Title: Dorsal root ganglion proteins in adolescent male mice after sham surgery (1 to 361 of 9756)

The lumbar L3 to L5 dorsal root ganglia of 4-week-old male mice were collected seven days after a sham operation, in which the sciatic nerve is exposed without being cut. The ganglia contain sensory neuron cell bodies, surrounding glia, myelinating Schwann cells, connective tissue and blood. These mice act as surgical controls for the spared nerve injury model of neuropathic pain.

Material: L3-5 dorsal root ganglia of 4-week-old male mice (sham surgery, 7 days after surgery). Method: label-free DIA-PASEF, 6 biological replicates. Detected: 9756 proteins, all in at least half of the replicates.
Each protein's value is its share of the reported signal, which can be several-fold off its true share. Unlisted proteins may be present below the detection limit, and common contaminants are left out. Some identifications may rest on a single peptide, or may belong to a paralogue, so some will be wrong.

Hemoglobin subunit beta-1 (Hbb-b1/Hbb-b2) [P02088]: 7200 ppm; Histone H4 (H4c1) [P62806]: 4800 ppm; Histone H2AX (H2ax/Hist1h2af) [P27661]: 4600 ppm; Alpha-internexin (Ina/Nefl/Nefm) [P46660]: 4100 ppm; Neurofilament light polypeptide (Nefl) [P08551]: 3900 ppm; Albumin (Alb) [P07724]: 3900 ppm; Actin, cytoplasmic 1 (Actb/Actg1) [P60710]: 3700 ppm; Vimentin (Vim) [P20152]: 3700 ppm; Histone H1.2 (H1-2/H1-3) [P15864]: 3500 ppm; Histone H2A type 2-B (H2ac21/H2ax/Hist1h2af) [Q64522]: 3300 ppm; Elongation factor 1-alpha 1 (Eef1a1/Eef1a2) [P10126]: 3300 ppm; Glyceraldehyde-3-phosphate dehydrogenase (Gapdh) [P16858]: 3200 ppm; Myelin protein P0 (Mpz) [P27573]: 3100 ppm; Ubiquitin-ribosomal protein eS31 fusion protein (Rps27a/Uba52) [P62983]: 3000 ppm; Heat shock cognate 71 kDa protein (Hspa8) [P63017]: 3000 ppm; Neurofilament medium polypeptide (Nefm) [P08553]: 3000 ppm; Heat shock protein HSP 90-alpha (Hsp90aa1/Hsp90ab1) [P07901]: 3000 ppm; Periaxin (Prx) [O55103]: 3000 ppm.
Elongation factor 1-alpha 2 (Eef1a2) [P62631]: 2900 ppm; Histone H3.3 (H3-3a/H3-5/H3c1/…) [P84244]: 2900 ppm; Collagen alpha-2(I) chain (Col1a2) [Q01149]: 2800 ppm; Peripherin (Prph/Vim) [P15331]: 2800 ppm; Tubulin beta-2A chain (Tubb2a/Tubb2b/Tubb4b/…) [Q7TMM9]: 2600 ppm; Protein disulfide-isomerase A3 (Pdia3) [P27773]: 2500 ppm; Tubulin beta-1 chain (Tubb1/Tubb2a/Tubb2b/…) [A2AQ07]: 2500 ppm; Solute carrier family 25 member 3 (Slc25a3) [Q8VEM8]: 2500 ppm; Collagen alpha-1(I) chain (Col1a1) [P11087]: 2500 ppm; Histone H2B type 1-M (H2bc14/H2bc21/H2bc3) [P10854]: 2400 ppm; Heat shock protein HSP 90-beta (Hsp90ab1) [P11499]: 2400 ppm; Actin, alpha skeletal muscle (Acta1/Actb/Actg1/…) [P68134]: 2400 ppm; Fatty acid-binding protein, brain (Fabp7) [P51880]: 2400 ppm; L-lactate dehydrogenase B chain (Ldhb) [P16125]: 2300 ppm; ATP synthase F(1) complex catalytic subunit beta, mitochondrial (Atp5f1b) [P56480]: 2300 ppm; Annexin A2 (Anxa2) [P07356]: 2300 ppm; Ubiquitin carboxyl-terminal hydrolase isozyme L1 (Uchl1) [Q9R0P9]: 2300 ppm; Neurofilament heavy polypeptide (Nefh) [P19246]: 2200 ppm.
Cofilin-1 (Cfl1/Cfl2) [P18760]: 2200 ppm; Heat shock-related 70 kDa protein 2 (Hspa2/Hspa8) [P17156]: 2200 ppm; Tubulin beta-5 chain (Tubb5) [P99024]: 2200 ppm; Peptidyl-prolyl cis-trans isomerase A (Ppia) [P17742]: 2200 ppm; Creatine kinase B-type (Ckb) [Q04447]: 2100 ppm; Myelin basic protein (Mbp) [P04370]: 2100 ppm; 14-3-3 protein gamma (Ywhag) [P61982]: 2100 ppm; Small ribosomal subunit protein uS17 (Rps11) [P62281]: 2100 ppm; Tubulin alpha-1C chain (Tuba1c) [P68373]: 2000 ppm; Dihydropyrimidinase-related protein 1 (Crmp1/Dpysl2/Dpysl3) [P97427]: 2000 ppm; Tubulin beta-3 chain (Tubb3) [Q9ERD7]: 1900 ppm; Tubulin beta-4B chain (Tubb4b) [P68372]: 1900 ppm; Hemoglobin subunit alpha (Hba) [P01942]: 1900 ppm; ATP synthase F(1) complex subunit alpha, mitochondrial (Atp5f1a) [Q03265]: 1900 ppm; Heat shock 70 kDa protein 1A (Hspa1a/Hspa1b/Hspa1l/…) [Q61696]: 1900 ppm; Elongation factor 1-gamma (Eef1g) [Q9D8N0]: 1900 ppm; Pyruvate kinase PKM (Pkm) [P52480]: 1900 ppm; 14-3-3 protein zeta/delta (Ywhaz) [P63101]: 1900 ppm.
2',3'-cyclic-nucleotide 3'-phosphodiesterase (Cnp) [P16330]: 1800 ppm; Glial fibrillary acidic protein (Gfap/Krt4/Krt5/…) [P03995]: 1800 ppm; Alpha-enolase (Eno1/Eno2/Eno3) [P17182]: 1800 ppm; 14-3-3 protein sigma (Sfn/Ywhab/Ywhae/…) [O70456]: 1700 ppm; Sodium/potassium-transporting ATPase subunit alpha-1 (Atp1a1/Atp1a2/Atp1a3/…) [Q8VDN2]: 1700 ppm; Heterogeneous nuclear ribonucleoproteins A2/B1 (Hnrnpa2b1) [O88569]: 1700 ppm; Histone H2A type 1-F (Hist1h2af) [Q8CGP5]: 1700 ppm; Histone H1.1 (H1-1/H1-2/H1-3/…) [P43275]: 1700 ppm; ADP/ATP translocase 1 (Slc25a4) [P48962]: 1600 ppm; Malate dehydrogenase, cytoplasmic (Mdh1) [P14152]: 1600 ppm; 14-3-3 protein epsilon (Ywhae) [P62259]: 1600 ppm; 14-3-3 protein beta/alpha (Ywhab/Ywhaq/Ywhaz) [Q9CQV8]: 1600 ppm; Endoplasmic reticulum chaperone BiP (Hspa5) [P20029]: 1600 ppm; Serotransferrin (Tf) [Q921I1]: 1500 ppm; Large ribosomal subunit protein uL23 (Rpl23a) [P62751]: 1500 ppm; Annexin A5 (Anxa5) [P48036]: 1500 ppm; Fructose-bisphosphate aldolase A (Aldoa) [P05064]: 1500 ppm; Large ribosomal subunit protein uL1 (Rpl10a) [P53026]: 1500 ppm.
Ras-related protein Rap-1A (Rap1a/Rap1b) [P62835]: 1500 ppm; Small ribosomal subunit protein eS4 (Rps4x) [P62702]: 1500 ppm; ADP-ribosylation factor 1 (Arf1/Arf2/Arf3) [P84078]: 1500 ppm; Malate dehydrogenase, mitochondrial (Mdh2) [P08249]: 1500 ppm; Nucleoside diphosphate kinase A (Nme1/Nme2) [P15532]: 1400 ppm; Elongation factor 2 (Eef2) [P58252]: 1400 ppm; Transcriptional activator protein Pur-alpha (Pura) [P42669]: 1400 ppm; Small ribosomal subunit protein uS3 (Rps3) [P62908]: 1400 ppm; Citrate synthase, mitochondrial (Cs) [Q9CZU6]: 1400 ppm; Myelin P2 protein (Pmp2) [P24526]: 1400 ppm; Large ribosomal subunit protein uL2 (Rpl8) [P62918]: 1400 ppm; Decorin (Dcn) [P28654]: 1400 ppm; Protein S100-A6 (S100a6) [P14069]: 1400 ppm; Dihydropyrimidinase-related protein 2 (Dpysl2) [O08553]: 1400 ppm; Protein NDRG1 (Ndrg1) [Q62433]: 1400 ppm; Biogenesis of lysosome-related organelles complex 1 subunit 6 (Bloc1s6) [Q9R0C0]: 1300 ppm, found in 4 of 6; Triosephosphate isomerase (Tpi1) [P17751]: 1300 ppm; Small ribosomal subunit protein uS13 (Rps18) [P62270]: 1300 ppm.
Small ribosomal subunit protein eS1 (Rps3a) [P97351]: 1300 ppm; Nidogen-1 (Nid1) [P10493]: 1300 ppm; Sodium/potassium-transporting ATPase subunit beta-1 (Atp1b1) [P14094]: 1300 ppm; Small ribosomal subunit protein uS4 (Rps9) [Q6ZWN5]: 1300 ppm; Small ribosomal subunit protein uS10 (Rps20) [P60867]: 1300 ppm; Tubulin-folding cofactor B (Tbcb) [Q9D1E6]: 1300 ppm; Laminin subunit gamma-1 (Lamc1) [P02468]: 1300 ppm; Gelsolin (Gsn) [P13020]: 1300 ppm; Guanine nucleotide-binding protein G(I)/G(S)/G(T) subunit beta-1 (Gnb1/Gnb2) [P62874]: 1300 ppm; Serine protease inhibitor A3C (Serpina3c/Serpina3f/Serpina3k/…) [P29621]: 1300 ppm; Serpin H1 (Serpinh1) [P19324]: 1300 ppm; Calmodulin-1 (Calm1/Calm2/Calm3) [P0DP26]: 1300 ppm; Large ribosomal subunit protein eL21 (Rpl21) [O09167]: 1200 ppm; CD9 antigen (Cd9) [P40240]: 1200 ppm; Small ribosomal subunit protein eS7 (Rps7) [P62082]: 1200 ppm; Large ribosomal subunit protein eL27 (Rpl27) [P61358]: 1200 ppm; Acyl-CoA-binding protein (Dbi) [P31786]: 1200 ppm; Pyruvate dehydrogenase E1 component subunit alpha, somatic form, mitochondrial (Pdha1) [P35486]: 1200 ppm.
Small ribosomal subunit protein eS8 (Rps8) [P62242]: 1200 ppm; Small ribosomal subunit protein uS11 (Rps14) [P62264]: 1200 ppm; Elongation factor 1-beta (Eef1b) [O70251]: 1200 ppm; 60 kDa heat shock protein, mitochondrial (Hspd1) [P63038]: 1200 ppm; Aspartate aminotransferase, mitochondrial (Got2) [P05202]: 1200 ppm; Prelamin-A/C (Lmna) [P48678]: 1200 ppm; Superoxide dismutase [Cu-Zn] (Sod1) [P08228]: 1200 ppm; Large ribosomal subunit protein uL10 (Rplp0) [P14869]: 1200 ppm; Histone H1.0 (H1-0) [P10922]: 1200 ppm; ATP synthase F(0) complex subunit g, mitochondrial (Atp5mg) [Q9CPQ8]: 1200 ppm; Endoplasmin (Hsp90b1) [P08113]: 1100 ppm; Large ribosomal subunit protein uL14 (Rpl23) [P62830]: 1100 ppm; Aconitate hydratase, mitochondrial (Aco2) [Q99KI0]: 1100 ppm; Small ribosomal subunit protein uS15 (Rps13) [P62301]: 1100 ppm; Phosphoglycerate kinase 1 (Pgk1/Pgk2) [P09411]: 1100 ppm; Transketolase (Tkt) [P40142]: 1100 ppm; Histone H1.5 (H1-5) [P43276]: 1100 ppm; Thioredoxin (Txn) [P10639]: 1100 ppm.
ADP/ATP translocase 4 (Slc25a31/Slc25a4/Slc25a5) [Q3V132]: 1100 ppm; Clathrin heavy chain 1 (Cltc) [Q68FD5]: 1100 ppm; Beta-actin-like protein 2 (Actbl2) [Q8BFZ3]: 1100 ppm; Calreticulin (Calr) [P14211]: 1100 ppm; Protein disulfide-isomerase-like protein of the testis (Pdilt) [Q9DAN1]: 1100 ppm, found in 3 of 6; Collagen alpha-2(VI) chain (Col6a2) [Q02788]: 1100 ppm; ADP/ATP translocase 2 (Slc25a5) [P51881]: 1100 ppm; Transitional endoplasmic reticulum ATPase (Vcp) [Q01853]: 1100 ppm; Small ribosomal subunit protein uS12 (Rps23) [P62267]: 1100 ppm; Tubulin alpha-4A chain (Tuba4a) [P68368]: 1100 ppm; Tubulin alpha-3 chain (Tuba3a) [P05214]: 1100 ppm; Parvalbumin alpha (Pvalb) [P32848]: 1000 ppm; Transmembrane channel-like protein 7 (Tmc7) [Q8C428]: 1000 ppm; Heterogeneous nuclear ribonucleoprotein A3 (Hnrnpa3) [Q8BG05]: 1000 ppm; Large ribosomal subunit protein eL6 (Rpl6) [P47911]: 1000 ppm; Phosphatidylethanolamine-binding protein 1 (Pebp1) [P70296]: 1000 ppm; Large ribosomal subunit protein eL8 (Rpl7a) [P12970]: 1000 ppm; Rab GDP dissociation inhibitor alpha (Gdi1/Gdi2) [P50396]: 1000 ppm.
Ezrin (Ezr/Msn/Rdx) [P26040]: 1000 ppm; Gamma-synuclein (Sncg) [Q9Z0F7]: 1000 ppm; Alpha-crystallin B chain (Cryab) [P23927]: 1000 ppm; Small ribosomal subunit protein eS19 (Rps19) [Q9CZX8]: 1000 ppm; Rho GDP-dissociation inhibitor 1 (Arhgdia) [Q99PT1]: 1000 ppm; Lumican (Lum) [P51885]: 1000 ppm; Collagen alpha-1(VI) chain (Col6a1) [Q04857]: 1000 ppm; ATPase inhibitor, mitochondrial (Atp5if1) [O35143]: 1000 ppm; Small ribosomal subunit protein uS9 (Rps16) [P14131]: 1000 ppm; Peroxiredoxin-2 (Prdx2) [Q61171]: 1000 ppm; Large ribosomal subunit protein uL5 (Rpl11) [Q9CXW4]: 990 ppm; Large ribosomal subunit protein eL13 (Rpl13) [P47963]: 990 ppm; Alpha-1-antitrypsin 1-2 (Serpina1b/Serpina1d/Serpina1e) [P22599]: 990 ppm; Calcium/calmodulin-dependent protein kinase type II subunit alpha (Camk2a/Camk2b/Camk2d/…) [P11798]: 990 ppm; Elongation factor 1-delta (Eef1d) [P57776]: 980 ppm; Small ribosomal subunit protein eS25 (Rps25) [P62852]: 980 ppm; Peroxiredoxin-1 (Prdx1) [P35700]: 980 ppm; Large ribosomal subunit protein P2 (Rplp2) [P99027]: 980 ppm.
Heterogeneous nuclear ribonucleoprotein H (Hnrnph1/Hnrnph2) [O35737]: 970 ppm; Non-selective voltage-gated ion channel VDAC1 (Vdac1) [Q60932]: 970 ppm; Cytochrome c, somatic (Cycs) [P62897]: 960 ppm; Potassium-transporting ATPase alpha chain 2 (Atp12a/Atp1a1/Atp1a2/…) [Q9Z1W8]: 950 ppm; Eukaryotic translation initiation factor 4E (Eif4e) [P63073]: 950 ppm; Large ribosomal subunit protein uL22 (Rpl17) [Q9CPR4]: 930 ppm; Glycogen phosphorylase, brain form (Pygb) [Q8CI94]: 930 ppm; Protein disulfide-isomerase (P4hb) [P09103]: 930 ppm; Large ribosomal subunit protein uL3 (Rpl3) [P27659]: 930 ppm; Galectin-1 (Lgals1) [P16045]: 930 ppm; Small ribosomal subunit protein uS8 (Rps15a) [P62245]: 920 ppm; NADH-cytochrome b5 reductase 3 (Cyb5r3) [Q9DCN2]: 920 ppm; Large ribosomal subunit protein uL16 (Rpl10) [Q6ZWV3]: 920 ppm; Annexin A6 (Anxa6) [P14824]: 920 ppm; 14-3-3 protein eta (Ywhah) [P68510]: 910 ppm; Heterogeneous nuclear ribonucleoprotein K (Hnrnpk) [P61979]: 910 ppm; Pyruvate kinase PKLR (Pklr/Pkm) [P53657]: 910 ppm; L-lactate dehydrogenase A chain (Ldha) [P06151]: 910 ppm.
Cytochrome b-c1 complex subunit 2, mitochondrial (Uqcrc2) [Q9DB77]: 910 ppm; Caveolae-associated protein 1 (Cavin1) [O54724]: 910 ppm; Calnexin (Canx) [P35564]: 900 ppm; Receptor expression-enhancing protein 5 (Reep5) [Q60870]: 890 ppm; Ubiquitin-like modifier-activating enzyme 1 (Uba1) [Q02053]: 890 ppm; Heat shock protein beta-1 (Hspb1) [P14602]: 890 ppm; Cathepsin D (Ctsd) [P18242]: 890 ppm; Large ribosomal subunit protein eL31 (Rpl31) [P62900]: 880 ppm; Tubulin beta-4A chain (Tubb4a) [Q9D6F9]: 880 ppm; Small ribosomal subunit protein eS10 (Rps10) [P63325]: 880 ppm; Small ribosomal subunit protein RACK1 (Rack1) [P68040]: 880 ppm; Protein NipSnap homolog 1 (Nipsnap1) [O55125]: 870 ppm; Cytochrome c oxidase subunit 2 (Mtco2) [P00405]: 870 ppm; Alpha-1-antitrypsin 1-1 (Serpina1a/Serpina1b/Serpina1c/…) [P07758]: 870 ppm; Large ribosomal subunit protein eL14 (Rpl14) [Q9CR57]: 860 ppm; Spectrin alpha chain, non-erythrocytic 1 (Sptan1) [P16546]: 860 ppm; Ubiquitin-like modifier-activating enzyme 6 (Uba6) [Q8C7R4]: 860 ppm; Lactoylglutathione lyase (Glo1) [Q9CPU0]: 850 ppm.
Heat shock 70 kDa protein 1-like (Hspa1l/Hspa2/Hspa5/…) [P16627]: 850 ppm; Mammalian ependymin-related protein 1 (Epdr1) [Q99M71]: 850 ppm; Spectrin beta chain, non-erythrocytic 1 (Sptbn1) [Q62261]: 850 ppm; Dihydropyrimidinase-related protein 3 (Dpysl3) [Q62188]: 840 ppm; Glucose-6-phosphate isomerase (Gpi) [P06745]: 840 ppm; Leucine-rich repeat-containing protein 59 (Lrrc59) [Q922Q8]: 830 ppm; Laminin subunit beta-1 (Lamb1) [P02469]: 830 ppm; Myristoylated alanine-rich C-kinase substrate (Marcks) [P26645]: 820 ppm; Pyruvate dehydrogenase E1 component subunit beta, mitochondrial (Pdhb) [Q9D051]: 820 ppm; Large ribosomal subunit protein uL4 (Rpl4) [Q9D8E6]: 820 ppm; Heterogeneous nuclear ribonucleoprotein U (Hnrnpu) [Q8VEK3]: 800 ppm; Adenosylhomocysteinase (Ahcy) [P50247]: 800 ppm; Apolipoprotein A-I (Apoa1) [Q00623]: 790 ppm; Transaldolase (Taldo1) [Q93092]: 790 ppm; Heterogeneous nuclear ribonucleoprotein D0 (Hnrnpd) [Q60668]: 790 ppm; Caveolin-1 (Cav1) [P49817]: 790 ppm; Large ribosomal subunit protein eL28 (Rpl28) [P41105]: 790 ppm; Mimecan (Ogn) [Q62000]: 780 ppm.
ATP synthase F(1) complex subunit delta, mitochondrial (Atp5f1d) [Q9D3D9]: 780 ppm; Isocitrate dehydrogenase [NAD] subunit alpha, mitochondrial (Idh3a) [Q9D6R2]: 780 ppm; Band 4.1-like protein 2 (Epb41l2) [O70318]: 770 ppm; Small ribosomal subunit protein uS5 (Rps2) [P25444]: 770 ppm; Large ribosomal subunit protein uL18 (Rpl5) [P47962]: 770 ppm; Gamma-enolase (Eno2) [P17183]: 770 ppm; Microtubule-associated protein 1 light chain 3 alpha (Map1lc3a/Map1lc3b) [Q91VR7]: 770 ppm; Large ribosomal subunit protein uL24 (Rpl26) [P61255]: 770 ppm; Eukaryotic translation initiation factor 5A-1 (Eif5a/Eif5a2) [P63242]: 770 ppm; Transforming growth factor-beta-induced protein ig-h3 (Tgfbi) [P82198]: 770 ppm; High mobility group protein B1 (Hmgb1) [P63158]: 770 ppm; Glutamate dehydrogenase 1, mitochondrial (Glud1) [P26443]: 760 ppm; Basement membrane-specific heparan sulfate proteoglycan core protein (Hspg2) [Q05793]: 760 ppm; 14-3-3 protein theta (Ywhaq) [P68254]: 760 ppm; Profilin-2 (Pfn2) [Q9JJV2]: 760 ppm; ATP synthase F(1) complex subunit gamma, mitochondrial (Atp5f1c) [Q91VR2]: 760 ppm; Microtubule-associated protein 1B (Map1b) [P14873]: 750 ppm; Trifunctional enzyme subunit beta, mitochondrial (Hadhb) [Q99JY0]: 750 ppm.
Trifunctional enzyme subunit alpha, mitochondrial (Hadha) [Q8BMS1]: 750 ppm; Phosphoglycerate mutase 1 (Pgam1) [Q9DBJ1]: 750 ppm; Aldehyde dehydrogenase, mitochondrial (Aldh2) [P47738]: 750 ppm; Macrophage-capping protein (Capg) [P24452]: 740 ppm; Breast carcinoma-amplified sequence 1 homolog (Bcas1) [Q80YN3]: 740 ppm; Large ribosomal subunit protein uL30 (Rpl7) [P14148]: 730 ppm; RNA-binding protein FUS (Fus) [P56959]: 730 ppm; Small ribosomal subunit protein eS6 (Rps6) [P62754]: 730 ppm; Dihydrolipoyllysine-residue acetyltransferase component of pyruvate dehydrogenase complex, mitochondrial (Dlat) [Q8BMF4]: 730 ppm; Serine/threonine-protein phosphatase 2A 65 kDa regulatory subunit A alpha isoform (Ppp2r1a) [Q76MZ3]: 720 ppm; Large ribosomal subunit protein uL6 (Rpl9) [P51410]: 720 ppm; Cytochrome c oxidase subunit 4 isoform 1, mitochondrial (Cox4i1) [P19783]: 720 ppm; Tubulin polymerization-promoting protein family member 3 (Tppp3) [Q9CRB6]: 720 ppm; Ras-related protein Rab-11A (Rab11a/Rab11b) [P62492]: 720 ppm; Small ribosomal subunit protein uS7 (Rps5) [P97461]: 720 ppm; MICOS complex subunit Mic60 (Immt) [Q8CAQ8]: 720 ppm; Histone H1.4 (H1-4) [P43274]: 710 ppm; Laminin subunit alpha-2 (Lama2) [Q60675]: 710 ppm.
Poly(rC)-binding protein 2 (Pcbp2/Pcbp3) [Q61990]: 710 ppm; Alpha-actinin-1 (Actn1/Actn4) [Q7TPR4]: 710 ppm; Cytosol aminopeptidase (Lap3) [Q9CPY7]: 700 ppm; Moesin (Msn) [P26041]: 700 ppm; Non-selective voltage-gated ion channel VDAC2 (Vdac2) [Q60930]: 700 ppm; Biglycan (Bgn/Dcn) [P28653]: 700 ppm; Large ribosomal subunit protein eL22 (Rpl22) [P67984]: 700 ppm; Cytoplasmic dynein 1 heavy chain 1 (Dync1h1) [Q9JHU4]: 700 ppm; Acetyl-CoA acetyltransferase, mitochondrial (Acat1) [Q8QZT1]: 700 ppm; Small ribosomal subunit protein eS26 (Rps26) [P62855]: 700 ppm; Advillin (Avil) [O88398]: 700 ppm; Cell cycle exit and neuronal differentiation protein 1 (Cend1) [Q9JKC6]: 700 ppm; Dihydrolipoyl dehydrogenase, mitochondrial (Dld) [O08749]: 700 ppm; Rab1A: 690 ppm; Prolargin (Prelp) [Q9JK53]: 690 ppm; Heat shock protein 75 kDa, mitochondrial (Trap1) [Q9CQN1]: 690 ppm; Naca: 690 ppm; Fatty acid synthase (Fasn) [P19096]: 690 ppm.
Nuclear pore complex protein Nup85 (Nup85) [Q8R480]: 680 ppm; GTP-binding nuclear protein Ran (Ran/Rasl2-9) [P62827]: 680 ppm; Small ribosomal subunit protein eS28 (Rps28) [P62858]: 680 ppm; Hsc70-interacting protein (St13) [Q99L47]: 680 ppm; Bifunctional glutamate/proline--tRNA ligase (Eprs1) [Q8CGC7]: 680 ppm; Hexokinase-1 (Hk1) [P17710]: 680 ppm; Guanine nucleotide-binding protein G(i) subunit alpha-1 (Gnai1/Gnai2/Gnai3/…) [B2RSH2]: 680 ppm; Laminin subunit beta-2 (Lamb2) [Q61292]: 670 ppm; F-actin-capping protein subunit beta (Capzb) [P47757]: 670 ppm; Superoxide dismutase [Mn], mitochondrial (Sod2) [P09671]: 670 ppm; Serine protease inhibitor A3K (Serpina3k) [P07759]: 670 ppm; Prohibitin 1 (Phb1) [P67778]: 670 ppm; Tubulin beta-2B chain (Tubb2b) [Q9CWF2]: 670 ppm; Poly(rC)-binding protein 1 (Pcbp1/Pcbp2/Pcbp3) [P60335]: 670 ppm; Putative ATP-dependent RNA helicase Pl10 (D1Pas1/Ddx3x/Ddx3y) [P16381]: 660 ppm; T-complex protein 1 subunit zeta (Cct6a/Cct6b) [P80317]: 660 ppm; ELAV-like protein 2 (Elavl2/Elavl3/Elavl4) [Q60899]: 660 ppm; Translationally-controlled tumor protein (Tpt1) [P63028]: 660 ppm.
Serpin B6 (Serpinb6) [Q60854]: 660 ppm; Aspartate aminotransferase, cytoplasmic (Got1) [P05201]: 650 ppm; Large ribosomal subunit protein eL43 (Rpl37a) [P61514]: 650 ppm; Septin-2 (Septin2) [P42208]: 650 ppm; Cytochrome b-c1 complex subunit 1, mitochondrial (Uqcrc1) [Q9CZ13]: 650 ppm; Plectin (Plec) [Q9QXS1]: 650 ppm; Large ribosomal subunit protein eL24 (Rpl24) [Q8BP67]: 640 ppm; Large ribosomal subunit protein uL11 (Rpl12) [P35979]: 640 ppm; Adenosine 5'-monophosphoramidase HINT1 (Hint1) [P70349]: 640 ppm; Parkinson disease protein 7 homolog (Park7) [Q99LX0]: 640 ppm; ATP-dependent RNA helicase DDX39A (Ddx39a/Ddx39b) [Q8VDW0]: 640 ppm; Heterogeneous nuclear ribonucleoprotein A1 (Hnrnpa1) [P49312]: 640 ppm; Glycerol-3-phosphate dehydrogenase [NAD(+)], cytoplasmic (Gpd1) [P13707]: 640 ppm; Small ribosomal subunit protein eS27 (Rps27/Rps27l) [Q6ZWU9]: 640 ppm; Eukaryotic initiation factor 4A-I (Eif4a1/Eif4a2) [P60843]: 640 ppm; Nucleoside diphosphate kinase B (Nme2) [Q01768]: 630 ppm; ATP synthase peripheral stalk subunit b, mitochondrial (Atp5pb) [Q9CQQ7]: 630 ppm; Alpha-1-antitrypsin 1-5 (Serpina1e) [Q00898]: 630 ppm.
Mitogen-activated protein kinase 3 (Mapk3) [Q63844]: 620 ppm; Transmembrane emp24 domain-containing protein 10 (Tmed10) [Q9D1D4]: 620 ppm; Cathepsin B (Ctsb) [P10605]: 620 ppm; Peptidyl-prolyl cis-trans isomerase B (Ppib) [P24369]: 620 ppm; Succinyl-CoA:3-ketoacid coenzyme A transferase 1, mitochondrial (Oxct1) [Q9D0K2]: 620 ppm; Cytosolic acyl coenzyme A thioester hydrolase (Acot7) [Q91V12]: 620 ppm; Protein S100-A10 (S100a10) [P08207]: 610 ppm; Stress-induced-phosphoprotein 1 (Stip1) [Q60864]: 610 ppm; Sarcoplasmic/endoplasmic reticulum calcium ATPase 2 (Atp2a2) [O55143]: 610 ppm; Collagen alpha-2(IV) chain (Col4a2) [P08122]: 610 ppm; ATP synthase peripheral stalk subunit OSCP, mitochondrial (Atp5po) [Q9DB20]: 610 ppm; Tricarboxylate transport protein, mitochondrial (Slc25a1) [Q8JZU2]: 610 ppm; Nucleophosmin (Npm1) [Q61937]: 600 ppm; Guanine nucleotide-binding protein G(i) subunit alpha-2 (Gnai2) [P08752]: 600 ppm; Inter-alpha-trypsin inhibitor heavy chain H5 (Itih5) [Q8BJD1]: 600 ppm; Proteasome subunit beta type-5 (Psmb5) [O55234]: 600 ppm; Long-chain specific acyl-CoA dehydrogenase, mitochondrial (Acadl) [P51174]: 600 ppm; Heterogeneous nuclear ribonucleoprotein L (Hnrnpl) [Q8R081]: 600 ppm.
Large ribosomal subunit protein eL30 (Rpl30) [P62889]: 600 ppm; Myosin light polypeptide 6 (Myl6) [Q60605]: 600 ppm; Acyl carrier protein, mitochondrial (Ndufab1) [Q9CR21]: 600 ppm; Electron transfer flavoprotein subunit alpha, mitochondrial (Etfa) [Q99LC5]: 590 ppm; ATP synthase peripheral stalk subunit d, mitochondrial (Atp5pd) [Q9DCX2]: 590 ppm; ADP-ribosylation factor 5 (Arf5) [P84084]: 590 ppm; Thy-1 membrane glycoprotein (Thy1) [P01831]: 590 ppm; Reticulon-3 (Rtn3) [Q9ES97]: 590 ppm; Ras-related C3 botulinum toxin substrate 1 (Rac1/Rac2/Rac3) [P63001]: 590 ppm; Protein S100-B (S100b) [P50114]: 590 ppm; Fatty acid-binding protein 5 (Fabp5) [Q05816]: 590 ppm; Macrophage migration inhibitory factor (Mif) [P34884]: 580 ppm; Fibrillin-1 (Fbn1) [Q61554]: 580 ppm; NADH dehydrogenase [ubiquinone] 1 alpha subcomplex subunit 8 (Ndufa8) [Q9DCJ5]: 580 ppm; T-complex protein 1 subunit delta (Cct4) [P80315]: 580 ppm; Stathmin-2 (Stmn2) [P55821]: 580 ppm; Synaptic vesicle membrane protein VAT-1 homolog-like (Vat1l) [Q80TB8]: 580 ppm; Profilin-1 (Pfn1) [P62962]: 580 ppm.
Mitogen-activated protein kinase 1 (Mapk1/Mapk3) [P63085]: 580 ppm; Large ribosomal subunit protein uL15 (Rpl27a) [P14115]: 580 ppm; Protein RUFY3 (Rufy3) [Q9D394]: 580 ppm; Calcium/calmodulin-dependent protein kinase type II subunit beta (Camk2b/Camk2d/Camk2g) [P28652]: 570 ppm; Myelin expression factor 2 (Myef2) [Q8C854]: 570 ppm; Valine--tRNA ligase (Vars1) [Q9Z1Q9]: 570 ppm; NADH dehydrogenase [ubiquinone] 1 beta subcomplex subunit 3 (Ndufb3) [Q9CQZ6]: 570 ppm; Serine/arginine-rich splicing factor 1 (Srsf1) [Q6PDM2]: 570 ppm; Small ribosomal subunit protein eS24 (Rps24) [P62849]: 570 ppm; Dynamin-1 (Dnm1/Dnm3) [P39053]: 570 ppm; Small ribosomal subunit protein eS12 (Rps12) [P63323]: 570 ppm; Septin-7 (Septin7) [O55131]: 570 ppm; Phosphatidate cytidylyltransferase 2 (Cds2) [Q99L43]: 570 ppm; Glutamine synthetase (Glul) [P15105]: 560 ppm; Small ribosomal subunit protein uS2 (Rpsa) [P14206]: 560 ppm; Large ribosomal subunit protein eL20 (Rpl18a) [P62717]: 560 ppm; Dynein light chain 1, cytoplasmic (Dynll1) [P63168]: 560 ppm; Alpha-centractin (Actr1a/Actr1b) [P61164]: 560 ppm.
Microtubule-associated protein 4 (Map4) [P27546]: 560 ppm.

Hemoglobin beta heads the list and hemoglobin alpha and albumin are also high, so blood in the ganglia contributes noticeably. Beyond that, neurofilaments, alpha-internexin and peripherin mark the sensory neurons, while myelin protein P0, periaxin and myelin basic protein come from Schwann cells.